## Proteins in Percoll-purified mitochondria from mouse liver [1-272 of 1633]

Mitochondria were isolated from livers of adult C57BL/6N mice of both sexes by differential centrifugation and a Percoll density gradient, then analysed by label-free mass spectrometry. Liver mitochondria host the first steps of the urea cycle, ketone body synthesis and much amino acid breakdown.

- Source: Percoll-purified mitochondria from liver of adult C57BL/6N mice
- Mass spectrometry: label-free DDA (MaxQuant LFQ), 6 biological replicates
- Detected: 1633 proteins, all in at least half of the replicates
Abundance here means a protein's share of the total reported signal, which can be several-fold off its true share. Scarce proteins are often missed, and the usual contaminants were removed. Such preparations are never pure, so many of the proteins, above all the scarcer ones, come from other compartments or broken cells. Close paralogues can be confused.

Carbamoyl-phosphate synthase [ammonia], mitochondrial (Cps1): 130000 ppm, usual location: mitochondrion and nucleus; ATP synthase F(1) complex catalytic subunit beta, mitochondrial (Atp5f1b): 26000 ppm, usual location: mitochondrion; Aldehyde dehydrogenase, mitochondrial (Aldh2): 24000 ppm, usual location: mitochondrion; ATP synthase F(1) complex subunit alpha, mitochondrial (Atp5f1a): 21000 ppm, usual location: mitochondrion and cell membrane; Catalase (Cat): 20000 ppm, usual location: peroxisome; 60 kDa heat shock protein, mitochondrial (Hspd1): 20000 ppm, usual location: mitochondrion; 3-ketoacyl-CoA thiolase, mitochondrial (Acaa2): 19000 ppm, usual location: mitochondrion; Pyruvate carboxylase, mitochondrial (Pc): 16000 ppm, usual location: mitochondrion; Glutamate dehydrogenase 1, mitochondrial (Glud1): 14000 ppm, usual location: mitochondrion and endoplasmic reticulum; Sarcosine dehydrogenase, mitochondrial (Sardh): 14000 ppm, usual location: mitochondrion; Uricase (Uox): 13000 ppm, usual location: peroxisome and mitochondrion; Ornithine transcarbamylase, mitochondrial (Otc): 13000 ppm, usual location: mitochondrion; Electron transfer flavoprotein subunit alpha, mitochondrial (Etfa): 12000 ppm, usual location: mitochondrion; Hydroxymethylglutaryl-CoA synthase, mitochondrial (Hmgcs2): 12000 ppm, usual location: mitochondrion; Stress-70 protein, mitochondrial (Hspa9): 10000 ppm, usual location: mitochondrion and nucleus; Trifunctional enzyme subunit alpha, mitochondrial (Hadha): 9800 ppm, usual location: mitochondrion; Dimethylglycine dehydrogenase, mitochondrial (Dmgdh): 9700 ppm, usual location: mitochondrion; Aspartate aminotransferase, mitochondrial (Got2): 9700 ppm, usual location: mitochondrion and cell membrane; Methylmalonate-semialdehyde/malonate-semialdehyde dehydrogenase [acylating], mitochondrial (Aldh6a1): 9700 ppm, usual location: mitochondrion; Delta-1-pyrroline-5-carboxylate dehydrogenase, mitochondrial (Aldh4a1): 8600 ppm, usual location: mitochondrion; Acetyl-CoA acetyltransferase, mitochondrial (Acat1): 7100 ppm, usual location: mitochondrion; Malate dehydrogenase, mitochondrial (Mdh2): 7000 ppm, usual location: mitochondrion; Peroxisomal acyl-coenzyme A oxidase 1 (Acox1): 6700 ppm, usual location: peroxisome; Electron transfer flavoprotein subunit beta (Etfb): 6600 ppm, usual location: mitochondrion; Succinate dehydrogenase [ubiquinone] flavoprotein subunit, mitochondrial (Sdha): 6300 ppm, usual location: mitochondrion.
10 kDa heat shock protein, mitochondrial (Hspe1): 6000 ppm, usual location: mitochondrion; Sterol carrier protein 2 (Scp2): 5900 ppm, usual location: cytoplasm and peroxisome; Hydroxyacyl-coenzyme A dehydrogenase, mitochondrial (Hadh): 5900 ppm, usual location: mitochondrion and nucleus; Ornithine aminotransferase, mitochondrial (Oat): 5800 ppm, usual location: mitochondrion; Long-chain specific acyl-CoA dehydrogenase, mitochondrial (Acadl): 5400 ppm, usual location: mitochondrion; Thiosulfate sulfurtransferase (Tst): 5300 ppm, usual location: mitochondrion; Acyl-coenzyme A synthetase ACSM1, mitochondrial (Acsm1): 5300 ppm, usual location: mitochondrion; Aconitate hydratase, mitochondrial (Aco2): 5200 ppm, usual location: mitochondrion; Trifunctional enzyme subunit beta, mitochondrial (Hadhb): 5000 ppm, usual location: mitochondrion and endoplasmic reticulum; Electrogenic aspartate/glutamate antiporter SLC25A13, mitochondrial (Slc25a13): 4900 ppm, usual location: mitochondrion; Medium-chain acyl-CoA ligase ACSF2, mitochondrial (Acsf2): 4900 ppm, usual location: mitochondrion; Peroxisomal bifunctional enzyme (Ehhadh): 4800 ppm, usual location: peroxisome; Protein disulfide-isomerase (P4hb): 4800 ppm, usual location: endoplasmic reticulum and melanosome; Enoyl-CoA hydratase, mitochondrial (Echs1): 4700 ppm, usual location: mitochondrion; Short-chain specific acyl-CoA dehydrogenase, mitochondrial (Acads): 4600 ppm, usual location: mitochondrion; Electron transfer flavoprotein-ubiquinone oxidoreductase, mitochondrial (Etfdh): 4400 ppm, usual location: mitochondrion; Cytochrome b-c1 complex subunit 2, mitochondrial (Uqcrc2): 4200 ppm, usual location: mitochondrion; Cytochrome c oxidase subunit 2 (Mtco2): 4100 ppm, usual location: mitochondrion; Cytochrome b-c1 complex subunit 1, mitochondrial (Uqcrc1): 4100 ppm, usual location: mitochondrion; Alpha-aminoadipic semialdehyde synthase, mitochondrial (Aass): 4100 ppm, usual location: mitochondrion; ATP synthase peripheral stalk subunit d, mitochondrial (Atp5pd): 4100 ppm, usual location: mitochondrion; ADP/ATP translocase 1 (Slc25a4): 4000 ppm, usual location: mitochondrion and membrane; Alpha-aminoadipic semialdehyde dehydrogenase (Aldh7a1): 4000 ppm, usual location: cytoplasm and cytosol; Succinate--CoA ligase [GDP-forming] subunit beta, mitochondrial (Suclg2): 3900 ppm, usual location: mitochondrion; Medium-chain specific acyl-CoA dehydrogenase, mitochondrial (Acadm): 3800 ppm, usual location: mitochondrion.
Prohibitin-2 (Phb2): 3800 ppm, usual location: mitochondrion and cytoplasm; Long-chain-fatty-acid--CoA ligase 1 (Acsl1): 3800 ppm, usual location: mitochondrion and peroxisome; Peroxisomal multifunctional enzyme type 2 (Hsd17b4): 3700 ppm, usual location: peroxisome; Very long-chain specific acyl-CoA dehydrogenase, mitochondrial (Acadvl): 3600 ppm, usual location: mitochondrion; Fumarate hydratase, mitochondrial (Fh): 3600 ppm, usual location: mitochondrion and cytoplasm; Dihydrolipoyl dehydrogenase, mitochondrial (Dld): 3400 ppm, usual location: mitochondrion and nucleus; Glycine N-acyltransferase (Glyat): 3400 ppm, usual location: mitochondrion; Elongation factor Tu, mitochondrial (Tufm): 3300 ppm, usual location: mitochondrion; Endoplasmic reticulum chaperone BiP (Hspa5): 3300 ppm, usual location: endoplasmic reticulum and melanosome; 4-aminobutyrate aminotransferase, mitochondrial (Abat): 3300 ppm, usual location: mitochondrion; ATP synthase peripheral stalk subunit b, mitochondrial (Atp5pb): 3200 ppm, usual location: mitochondrion; Cytochrome c oxidase subunit 5A, mitochondrial (Cox5a): 3200 ppm, usual location: mitochondrion; Amine oxidase [flavin-containing] B (Maob): 3200 ppm, usual location: mitochondrion; ATP synthase peripheral stalk subunit OSCP, mitochondrial (Atp5po): 3200 ppm, usual location: mitochondrion; 3-hydroxyacyl-CoA dehydrogenase type-2 (Hsd17b10): 3100 ppm, usual location: mitochondrion; ATP-binding cassette sub-family D member 3 (Abcd3): 3100 ppm, usual location: peroxisome; Isovaleryl-CoA dehydrogenase, mitochondrial (Ivd): 3000 ppm, usual location: mitochondrion; Superoxide dismutase [Mn], mitochondrial (Sod2): 2900 ppm, usual location: mitochondrion; Carnitine O-palmitoyltransferase 2, mitochondrial (Cpt2): 2900 ppm, usual location: mitochondrion; D-beta-hydroxybutyrate dehydrogenase, mitochondrial (Bdh1): 2800 ppm, usual location: mitochondrion; Prohibitin 1 (Phb1): 2800 ppm, usual location: mitochondrion and nucleus; Glutaryl-CoA dehydrogenase, mitochondrial (Gcdh): 2800 ppm, usual location: mitochondrion; Serine hydroxymethyltransferase, mitochondrial (Shmt2): 2700 ppm, usual location: mitochondrion and cytoplasm; Cytochrome c oxidase subunit 4 isoform 1, mitochondrial (Cox4i1): 2700 ppm, usual location: mitochondrion; Succinate--CoA ligase [ADP/GDP-forming] subunit alpha, mitochondrial (Suclg1): 2600 ppm, usual location: mitochondrion.
Enoyl-CoA delta isomerase 1, mitochondrial (Eci1): 2600 ppm, usual location: mitochondrion; GTP:AMP phosphotransferase AK3, mitochondrial (Ak3): 2600 ppm, usual location: mitochondrion; Sterol 26-hydroxylase, mitochondrial (Cyp27a1): 2500 ppm, usual location: mitochondrion; Cytochrome c oxidase subunit 5B, mitochondrial (Cox5b): 2500 ppm, usual location: mitochondrion; NAD(P) transhydrogenase, mitochondrial (Nnt): 2400 ppm, usual location: mitochondrion; Apoptosis-inducing factor 1, mitochondrial (Aifm1): 2400 ppm, usual location: mitochondrion and cytoplasm; Mitochondrial amidoxime reducing component 2 (Mtarc2): 2300 ppm, usual location: mitochondrion and peroxisome; Isocitrate dehydrogenase [NADP], mitochondrial (Idh2): 2300 ppm, usual location: mitochondrion; Glutamine amidotransferase-like class 1 domain-containing protein 3, mitochondrial (Gatd3): 2300 ppm, usual location: mitochondrion; Microsomal glutathione S-transferase 1 (Mgst1): 2300 ppm, usual location: endoplasmic reticulum and mitochondrion; Alanine--glyoxylate aminotransferase 2, mitochondrial (Agxt2): 2300 ppm, usual location: mitochondrion; Succinate dehydrogenase [ubiquinone] iron-sulfur subunit, mitochondrial (Sdhb): 2200 ppm, usual location: mitochondrion; 2,4-dienoyl-CoA reductase [(3E)-enoyl-CoA-producing], mitochondrial (Decr1): 2200 ppm, usual location: mitochondrion; 2-hydroxyacyl-CoA lyase 1 (Hacl1): 2200 ppm, usual location: peroxisome; Cytochrome c oxidase subunit 6C (Cox6c): 2200 ppm, usual location: mitochondrion; Bifunctional epoxide hydrolase 2 (Ephx2): 2200 ppm, usual location: cytoplasm and peroxisome; Succinate--CoA ligase [ADP-forming] subunit beta, mitochondrial (Sucla2): 2200 ppm, usual location: mitochondrion; Lipoamide acyltransferase component of branched-chain alpha-keto acid dehydrogenase complex, mitochondrial (Dbt): 2200 ppm, usual location: mitochondrion; Aldehyde dehydrogenase X, mitochondrial (Aldh1b1): 2100 ppm, usual location: mitochondrion; Adenylate kinase 2, mitochondrial (Ak2): 2100 ppm, usual location: mitochondrion; NADH-ubiquinone oxidoreductase 75 kDa subunit, mitochondrial (Ndufs1): 2100 ppm, usual location: mitochondrion; Citrate synthase, mitochondrial (Cs): 2100 ppm, usual location: mitochondrion; Cytochrome c oxidase subunit NDUFA4 (Ndufa4): 2100 ppm, usual location: mitochondrion; Calreticulin (Calr): 2100 ppm, usual location: endoplasmic reticulum and cytoplasm; Protein NipSnap homolog 1 (Nipsnap1): 2100 ppm, usual location: mitochondrion.
3-ketoacyl-CoA thiolase B, peroxisomal (Acaa1b): 2000 ppm, usual location: peroxisome; Dihydrolipoyllysine-residue succinyltransferase component of 2-oxoglutarate dehydrogenase complex, mitochondrial (Dlst): 2000 ppm, usual location: mitochondrion and nucleus; Endoplasmin (Hsp90b1): 2000 ppm, usual location: endoplasmic reticulum and sarcoplasmic reticulum lumen; ATP synthase subunit gamma (Atp5c1): 2000 ppm; Hydroxymethylglutaryl-CoA lyase, mitochondrial (Hmgcl): 1900 ppm, usual location: mitochondrion and peroxisome; Solute carrier family 25 member 3 (Slc25a3): 1900 ppm; Thioredoxin-dependent peroxide reductase, mitochondrial (Prdx3): 1900 ppm, usual location: mitochondrion and cytoplasm; Carboxylesterase 1D (Ces1d): 1900 ppm, usual location: endoplasmic reticulum and cytoplasm; Cathepsin B (Ctsb): 1900 ppm, usual location: lysosome and melanosome; Serine hydrolase BPHL (Bphl): 1900 ppm, usual location: mitochondrion; Sulfite oxidase, mitochondrial (Suox): 1900 ppm, usual location: mitochondrion; Methylmalonyl-CoA mutase, mitochondrial (Mmut): 1900 ppm, usual location: mitochondrion and cytoplasm; Propionyl-CoA carboxylase alpha chain, mitochondrial (Pcca): 1900 ppm, usual location: mitochondrion; Cytochrome c1, heme protein, mitochondrial (Cyc1): 1900 ppm, usual location: mitochondrion; Leucine-rich PPR motif-containing protein, mitochondrial (Lrpprc): 1800 ppm, usual location: mitochondrion and nucleus; Methylcrotonoyl-CoA carboxylase subunit alpha, mitochondrial (Mccc1): 1800 ppm, usual location: mitochondrion; Alanine--glyoxylate aminotransferase (Agxt): 1800 ppm, usual location: peroxisome and mitochondrion; UDP-glucuronosyltransferase 2B17 (Ugt2b17): 1700 ppm, usual location: endoplasmic reticulum; Heat shock protein 75 kDa, mitochondrial (Trap1): 1700 ppm, usual location: mitochondrion; Cytochrome c oxidase subunit 6A1, mitochondrial (Cox6a1): 1700 ppm, usual location: mitochondrion; Lon protease homolog, mitochondrial (Lonp1): 1700 ppm, usual location: mitochondrion; NADH-cytochrome b5 reductase 3 (Cyb5r3): 1700 ppm, usual location: endoplasmic reticulum and mitochondrion; Cytochrome b-c1 complex subunit Rieske, mitochondrial (Uqcrfs1): 1700 ppm, usual location: mitochondrion; Glutathione S-transferase kappa 1 (Gstk1): 1600 ppm, usual location: mitochondrion; Glycine N-acyltransferase-like protein Keg1 (Keg1): 1600 ppm, usual location: cytoplasm and cytoskeleton.
Proline dehydrogenase 1, mitochondrial (Prodh): 1600 ppm, usual location: mitochondrion; Isochorismatase domain-containing protein 2A (Isoc2a): 1600 ppm, usual location: cytoplasm and nucleus; Propionyl-CoA carboxylase beta chain, mitochondrial (Pccb): 1600 ppm, usual location: mitochondrion; Cytochrome b5 (Cyb5a): 1600 ppm, usual location: endoplasmic reticulum and microsome membrane; Protein disulfide-isomerase A3 (Pdia3): 1600 ppm, usual location: endoplasmic reticulum and melanosome; Delta(3,5)-Delta(2,4)-dienoyl-CoA isomerase, mitochondrial (Ech1): 1600 ppm, usual location: mitochondrion and peroxisome; Glutaminase liver isoform, mitochondrial (Gls2): 1600 ppm, usual location: mitochondrion; MICOS complex subunit Mic60 (Immt): 1600 ppm, usual location: mitochondrion; Cytochrome b-c1 complex subunit 7 (Uqcrb): 1500 ppm, usual location: mitochondrion; 2-oxoglutarate dehydrogenase complex component E1 (Ogdh): 1500 ppm, usual location: mitochondrion and nucleus; Carboxylesterase 3A (Ces3a): 1500 ppm, usual location: endoplasmic reticulum; Ribosome-binding protein 1 (Rrbp1): 1500 ppm, usual location: endoplasmic reticulum; Dolichyl-diphosphooligosaccharide--protein glycosyltransferase subunit 1 (Rpn1): 1500 ppm, usual location: endoplasmic reticulum; 4-hydroxy-2-oxoglutarate aldolase, mitochondrial (Hoga1): 1500 ppm, usual location: mitochondrion; Glycine N-acyltransferase-like protein (Gm4952): 1400 ppm, usual location: mitochondrion; 3-hydroxyisobutyryl-CoA hydrolase, mitochondrial (Hibch): 1400 ppm, usual location: mitochondrion; Peroxiredoxin-5, mitochondrial (Prdx5): 1400 ppm, usual location: mitochondrion and cytoplasm; Dihydrolipoyllysine-residue acetyltransferase component of pyruvate dehydrogenase complex, mitochondrial (Dlat): 1400 ppm, usual location: mitochondrion; NADH dehydrogenase [ubiquinone] 1 alpha subcomplex subunit 9, mitochondrial (Ndufa9): 1400 ppm, usual location: mitochondrion; Choline dehydrogenase, mitochondrial (Chdh): 1400 ppm, usual location: mitochondrion; Peroxisomal coenzyme A diphosphatase NUDT7 (Nudt7): 1400 ppm, usual location: peroxisome; von Willebrand factor A domain-containing protein 8 (Vwa8): 1400 ppm, usual location: mitochondrion; Non-selective voltage-gated ion channel VDAC1 (Vdac1): 1400 ppm, usual location: mitochondrion and cell membrane; Aldehyde dehydrogenase family 3 member A2 (Aldh3a2): 1300 ppm, usual location: membrane and microsome membrane; 3-hydroxyisobutyrate dehydrogenase, mitochondrial (Hibadh): 1300 ppm, usual location: mitochondrion.
ADP/ATP translocase 2 (Slc25a5): 1300 ppm, usual location: mitochondrion and membrane; ATP synthase peripheral stalk subunit F6, mitochondrial (Atp5pf): 1300 ppm, usual location: mitochondrion; Cytochrome b-c1 complex subunit 6, mitochondrial (Uqcrh): 1300 ppm, usual location: mitochondrion; Mitochondrial carnitine/acylcarnitine carrier protein (Slc25a20): 1300 ppm, usual location: mitochondrion; Tricarboxylate transport protein, mitochondrial (Slc25a1): 1300 ppm, usual location: mitochondrion; Methylcrotonoyl-CoA carboxylase beta chain, mitochondrial (Mccc2): 1300 ppm, usual location: mitochondrion; Acyl-CoA dehydrogenase family member 11 (Acad11): 1200 ppm, usual location: peroxisome and mitochondrion; Mitochondrial ornithine transporter 1 (Slc25a15): 1200 ppm, usual location: mitochondrion; NADH dehydrogenase [ubiquinone] 1 alpha subcomplex subunit 10, mitochondrial (Ndufa10): 1200 ppm, usual location: mitochondrion; Peroxisomal trans-2-enoyl-CoA reductase (Pecr): 1200 ppm, usual location: peroxisome; Pyruvate dehydrogenase E1 component subunit alpha, somatic form, mitochondrial (Pdha1): 1200 ppm, usual location: mitochondrion; NADH dehydrogenase [ubiquinone] iron-sulfur protein 2, mitochondrial (Ndufs2): 1200 ppm, usual location: mitochondrion; Acyl-coenzyme A synthetase ACSM5, mitochondrial (Acsm5): 1200 ppm, usual location: mitochondrion; Carnitine O-palmitoyltransferase 1, liver isoform (Cpt1a): 1200 ppm, usual location: mitochondrion; Kynurenine 3-monooxygenase (Kmo): 1100 ppm, usual location: mitochondrion; Mitochondrial 2-oxoglutarate/malate carrier protein (Slc25a11): 1100 ppm, usual location: mitochondrion; Cytochrome c oxidase subunit 7A2, mitochondrial (Cox7a2): 1100 ppm, usual location: mitochondrion; Pyruvate dehydrogenase E1 component subunit beta, mitochondrial (Pdhb): 1100 ppm, usual location: mitochondrion; Bile acid-CoA:amino acid N-acyltransferase (Baat): 1100 ppm, usual location: cytoplasm and cytosol; Cytochrome c oxidase subunit 6B1 (Cox6b1): 1100 ppm, usual location: mitochondrion; Peroxisomal acyl-coenzyme A oxidase 2 (Acox2): 1100 ppm, usual location: peroxisome; Succinate-semialdehyde dehydrogenase, mitochondrial (Aldh5a1): 1100 ppm, usual location: mitochondrion; Peroxisomal sarcosine oxidase (Pipox): 1100 ppm, usual location: peroxisome; Atypical kinase COQ8A, mitochondrial (Coq8a): 1100 ppm, usual location: mitochondrion; Mitochondrial proton/calcium exchanger protein (Letm1): 1100 ppm, usual location: mitochondrion.
3-mercaptopyruvate sulfurtransferase (Mpst): 1100 ppm, usual location: cytoplasm and mitochondrion; Isocitrate dehydrogenase [NAD] subunit alpha, mitochondrial (Idh3a): 1100 ppm, usual location: mitochondrion; Non-selective voltage-gated ion channel VDAC3 (Vdac3): 1000 ppm, usual location: mitochondrion and membrane; Cytochrome P450 2E1 (Cyp2e1): 1000 ppm, usual location: endoplasmic reticulum and microsome membrane; MICOS complex subunit Mic19 (Chchd3): 1000 ppm, usual location: mitochondrion and cytoplasm; UDP-glucuronosyltransferase (Ugt2b1): 1000 ppm; NADH dehydrogenase [ubiquinone] flavoprotein 1, mitochondrial (Ndufv1): 1000 ppm, usual location: mitochondrion; 4-trimethylaminobutyraldehyde dehydrogenase (Aldh9a1): 1000 ppm, usual location: cytoplasm and cytosol; 2-amino-3-ketobutyrate coenzyme A ligase, mitochondrial (Gcat): 1000 ppm, usual location: mitochondrion and nucleus; Mitochondrial amidoxime-reducing component 1 (Mtarc1): 990 ppm, usual location: mitochondrion and membrane; 2-oxoisovalerate dehydrogenase subunit alpha, mitochondrial (Bckdha): 980 ppm, usual location: mitochondrion; Adenosine 5'-monophosphoramidase HINT2 (Hint2): 970 ppm, usual location: mitochondrion; NADH dehydrogenase [ubiquinone] iron-sulfur protein 3, mitochondrial (Ndufs3): 960 ppm, usual location: mitochondrion; Cytosol aminopeptidase (Lap3): 930 ppm, usual location: cytoplasm; Persulfide dioxygenase ETHE1, mitochondrial (Ethe1): 910 ppm, usual location: cytoplasm and nucleus; Dehydrogenase/reductase SDR family member 4 (Dhrs4): 910 ppm, usual location: peroxisome; Cathepsin D (Ctsd): 900 ppm, usual location: lysosome and melanosome; ATP synthase F(1) complex subunit delta, mitochondrial (Atp5f1d): 900 ppm, usual location: mitochondrion; Flavin-containing monooxygenase 5 (Fmo5): 900 ppm, usual location: microsome membrane and endoplasmic reticulum; Dolichyl-diphosphooligosaccharide--protein glycosyltransferase subunit 2 (Rpn2): 890 ppm, usual location: endoplasmic reticulum; Albumin (Alb): 890 ppm, usual location: secreted; Protein disulfide-isomerase A4 (Pdia4): 890 ppm, usual location: endoplasmic reticulum and melanosome; CDGSH iron-sulfur domain-containing protein 1 (Cisd1): 890 ppm, usual location: mitochondrion; Alanine aminotransferase 2 (Gpt2): 880 ppm; Adrenodoxin, mitochondrial (Fdx1): 880 ppm, usual location: mitochondrion.
UDP-glucuronosyltransferase 1A6 (Ugt1a6): 880 ppm, usual location: microsome and endoplasmic reticulum; Microsomal triglyceride transfer protein large subunit (Mttp): 850 ppm, usual location: endoplasmic reticulum and Golgi; Long-chain fatty acid transport protein 2 (Slc27a2): 840 ppm, usual location: endoplasmic reticulum and peroxisome; Alpha-methylacyl-CoA racemase (Amacr): 830 ppm, usual location: peroxisome and mitochondrion; UDP-glucuronosyltransferase 1A1 (Ugt1a1): 830 ppm, usual location: endoplasmic reticulum; Glycerol-3-phosphate dehydrogenase, mitochondrial (Gpd2): 830 ppm, usual location: mitochondrion; Complex I assembly factor ACAD9, mitochondrial (Acad9): 820 ppm, usual location: mitochondrion; Glycine dehydrogenase (decarboxylating), mitochondrial (Gldc): 800 ppm, usual location: mitochondrion; Sideroflexin-1 (Sfxn1): 800 ppm, usual location: mitochondrion; Carboxylesterase 1F (Ces1f): 800 ppm, usual location: lipid droplet and cytoplasm; Glutathione peroxidase 1 (Gpx1): 800 ppm, usual location: cytoplasm and mitochondrion; 2-oxoisovalerate dehydrogenase subunit beta, mitochondrial (Bckdhb): 800 ppm, usual location: mitochondrion; Actin, cytoplasmic 2 (Actg1): 800 ppm, usual location: cytoplasm and cytoskeleton; ATPase family AAA domain-containing protein 3A (Atad3a): 770 ppm, usual location: mitochondrion; 11-beta-hydroxysteroid dehydrogenase 1 (Hsd11b1): 770 ppm, usual location: endoplasmic reticulum; Enoyl-CoA hydratase domain-containing protein 3, mitochondrial (Echdc3): 770 ppm, usual location: mitochondrion; Cytochrome P450 2C29 (Cyp2c29): 750 ppm, usual location: endoplasmic reticulum and microsome membrane; ATP synthase F(0) complex subunit g, mitochondrial (Atp5mg): 750 ppm, usual location: mitochondrion; Non-selective voltage-gated ion channel VDAC2 (Vdac2): 740 ppm, usual location: mitochondrion and membrane; Sulfide:quinone oxidoreductase, mitochondrial (Sqor): 720 ppm, usual location: mitochondrion; Cytochrome b-c1 complex subunit 8 (Uqcrq): 720 ppm, usual location: mitochondrion; 3-ketoacyl-CoA thiolase A, peroxisomal (Acaa1a): 710 ppm, usual location: peroxisome; Mitochondrial carrier homolog 2 (Mtch2): 700 ppm, usual location: mitochondrion; GrpE protein homolog 1, mitochondrial (Grpel1): 690 ppm, usual location: mitochondrion; Mitochondrial glutamate carrier 1 (Slc25a22): 690 ppm, usual location: mitochondrion.
Mitochondrial dicarboxylate carrier (Slc25a10): 690 ppm, usual location: mitochondrion; Hydroxysteroid dehydrogenase-like protein 2 (Hsdl2): 680 ppm, usual location: peroxisome and mitochondrion; Probable D-lactate dehydrogenase, mitochondrial (Ldhd): 680 ppm, usual location: mitochondrion; Arylacetamide deacetylase (Aadac): 670 ppm, usual location: endoplasmic reticulum and microsome membrane; Ferrochelatase, mitochondrial (Fech): 670 ppm, usual location: mitochondrion; Long-chain fatty acid transport protein 5 (Slc27a5): 660 ppm, usual location: endoplasmic reticulum and microsome; Hydroxyacid-oxoacid transhydrogenase, mitochondrial (Adhfe1): 660 ppm, usual location: mitochondrion; Oxygen-dependent coproporphyrinogen-III oxidase, mitochondrial (Cpox): 650 ppm, usual location: mitochondrion; UDP-glucuronosyltransferase 2A3 (Ugt2a3): 640 ppm, usual location: membrane; Serotransferrin (Tf): 640 ppm, usual location: secreted; NADH dehydrogenase [ubiquinone] iron-sulfur protein 6, mitochondrial (Ndufs6): 630 ppm, usual location: mitochondrion; NADH dehydrogenase [ubiquinone] flavoprotein 2, mitochondrial (Ndufv2): 630 ppm, usual location: mitochondrion; Ubiquinone biosynthesis protein COQ9, mitochondrial (Coq9): 620 ppm, usual location: mitochondrion; Hydroxyproline dehydrogenase (Prodh2): 620 ppm; Dynamin-like GTPase OPA1, mitochondrial (Opa1): 620 ppm, usual location: mitochondrion; Citramalyl-CoA lyase, mitochondrial (Clybl): 620 ppm, usual location: mitochondrion; Calnexin (Canx): 620 ppm, usual location: endoplasmic reticulum and mitochondrion; Isobutyryl-CoA dehydrogenase, mitochondrial (Acad8): 620 ppm, usual location: mitochondrion; Inorganic pyrophosphatase 2, mitochondrial (Ppa2): 610 ppm, usual location: mitochondrion; Kynurenine/alpha-aminoadipate aminotransferase, mitochondrial (Aadat): 610 ppm, usual location: mitochondrion; Peroxisomal 2,4-dienoyl-CoA reductase [(3E)-enoyl-CoA-producing] (Decr2): 610 ppm, usual location: peroxisome; Cytochrome P450 2F2 (Cyp2f2): 600 ppm, usual location: endoplasmic reticulum and microsome membrane; Cytochrome P450 2C54 (Cyp2c54): 590 ppm, usual location: endoplasmic reticulum and microsome membrane; Complement C3 (C3): 590 ppm, usual location: secreted and cell surface; Betaine--homocysteine S-methyltransferase 1 (Bhmt): 590 ppm, usual location: cytoplasm and cytosol.
NAD kinase 2, mitochondrial (Nadk2): 580 ppm, usual location: mitochondrion; Short/branched chain specific acyl-CoA dehydrogenase, mitochondrial (Acadsb): 570 ppm, usual location: mitochondrion; 2-oxoadipate dehydrogenase complex component E1 (Dhtkd1): 570 ppm, usual location: mitochondrion; NADPH--cytochrome P450 reductase (Por): 570 ppm, usual location: endoplasmic reticulum; Superoxide dismutase [Cu-Zn] (Sod1): 570 ppm, usual location: cytoplasm and nucleus; Carboxylesterase 3B (Ces3b): 570 ppm, usual location: endoplasmic reticulum; Cytochrome P450, family 2, subfamily c, polypeptide 69 (Cyp2c69): 570 ppm; Isoleucine--tRNA ligase, mitochondrial (Iars2): 560 ppm, usual location: mitochondrion; NADH dehydrogenase [ubiquinone] 1 alpha subcomplex subunit 8 (Ndufa8): 560 ppm, usual location: mitochondrion; NADH dehydrogenase [ubiquinone] 1 beta subcomplex subunit 10 (Ndufb10): 550 ppm, usual location: mitochondrion; Complement component 1 Q subcomponent-binding protein, mitochondrial (C1qbp): 550 ppm, usual location: mitochondrion and nucleus; Mitochondrial pyruvate carrier 1 (Mpc1): 550 ppm, usual location: mitochondrion; Enoyl-CoA hydratase domain-containing protein 2, mitochondrial (Echdc2): 550 ppm, usual location: mitochondrion; Protein NipSnap homolog 3B (Nipsnap3b): 540 ppm, usual location: cytoplasm and cytosol; Peroxisomal carnitine O-octanoyltransferase (Crot): 530 ppm, usual location: peroxisome; Carnitine O-palmitoyltransferase 1, muscle isoform (Cpt1b): 530 ppm, detected in 4 of 6, usual location: mitochondrion; Argininosuccinate synthase (Ass1): 530 ppm, usual location: cytoplasm and cytosol; Acyl-coenzyme A synthetase ACSM3, mitochondrial (Acsm3): 530 ppm, usual location: mitochondrion; Isocitrate dehydrogenase (Idh3b): 520 ppm; Thioredoxin reductase 2, mitochondrial (Txnrd2): 510 ppm, usual location: mitochondrion; NADH dehydrogenase [ubiquinone] 1 alpha subcomplex subunit 6 (Ndufa6): 500 ppm, usual location: mitochondrion; Mitochondrial import receptor subunit TOM70 (Tomm70): 500 ppm, usual location: mitochondrion.

Carbamoyl-phosphate synthase 1 far exceeds every other protein, with ornithine transcarbamylase, glutamate dehydrogenase and the ketogenic enzyme HMGCS2 also near the top. Peroxisomal proteins (catalase, uricase, ACOX1, EHHADH) and the ER protein protein disulfide-isomerase also rank high. These organelles sediment close to mitochondria, so this fraction is not purely mitochondrial.